## WARS1, Tryptophan--tRNA ligase, cytoplasmic in Macaca fascicularis

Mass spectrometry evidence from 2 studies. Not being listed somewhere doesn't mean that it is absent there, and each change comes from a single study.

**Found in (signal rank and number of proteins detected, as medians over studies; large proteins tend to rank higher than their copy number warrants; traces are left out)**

- spinal cord — no. 290 of 5200 (1 study)
- cerebral cortex — no. 600 of 5300 (1 study)

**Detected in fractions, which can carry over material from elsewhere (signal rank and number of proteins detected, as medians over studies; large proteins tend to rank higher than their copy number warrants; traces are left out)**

- cerebral cortex, synaptosomes — no. 1700 of 7900 (1 study)